# Endoplasmic reticulum transmembrane protein (4D656) in Caenorhabditis elegans

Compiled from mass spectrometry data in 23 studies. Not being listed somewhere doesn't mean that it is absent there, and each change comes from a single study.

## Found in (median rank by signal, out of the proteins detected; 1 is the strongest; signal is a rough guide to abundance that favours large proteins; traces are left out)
adult worm	#380 of 1900 (1 study)
dauer larva	#620 of 3100 (1 study)
whole animal	#800 of 4700 (4 studies, 210 to 2700)
young adult	#970 of 5200 (2 studies, 710 to 1200)
whole worm	#520 of 1400 (1 study)
intestine	#650 of 2100 (1 study)
whole body	#1000 of 5100 (4 studies, 480 to 1500)
larva	#860 of 3300 (1 study)
whole organism	#1000 of 4100 (6 studies, 360 to 2200)
L4 larva	#700 of 1700 (1 study)
gonad	#1100 of 2500 (1 study)

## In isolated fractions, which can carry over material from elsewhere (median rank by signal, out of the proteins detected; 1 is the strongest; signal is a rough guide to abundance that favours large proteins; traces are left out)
whole animal, polysomes	#360 of 2900 (1 study)
whole-animal lysate, insoluble fraction	#420 of 2700 (1 study)
whole animal, insoluble fraction	#1000 of 3900 (1 study)

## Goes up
adult day 10 vs adult day 1 — single whole adult Caenorhabditis elegans worms — 2.8-fold (n=10)
adult day 5 vs adult day 1 — single whole adult Caenorhabditis elegans worms — 2.8-fold (n=11)
day 6 vs day 0, wild type — insoluble protein aggregates from Caenorhabditis elegans — 2.4-fold (n=3)
cisplatin (300 ug/ml, 6 h) vs untreated — 1-day-old adult Caenorhabditis elegans wild-type worms — 1.4-fold (n=4)

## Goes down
added Sip1 vs no added chaperone — insoluble fraction of lysate from non-synchronized hsp-17 deletion Caenorhabditis elegans heated at 37 °C — 2-fold (n=4)

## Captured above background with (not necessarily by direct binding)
SUTU-7::TurboID pull-down vs rab-3 promoter TurboID control pull-down — streptavidin pull-downs from whole-worm lysates of Caenorhabditis elegans — 8.7-fold (n=3)

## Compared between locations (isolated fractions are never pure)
gonad vs intestine, single-worm tissue — Caenorhabditis elegans — 3.8-fold lower (n=6)
gonad vs intestine, tissue pooled from five worms — Caenorhabditis elegans — 2.7-fold lower (n=4)
gonad vs intestine — Caenorhabditis elegans — 3.9-fold lower (n=3)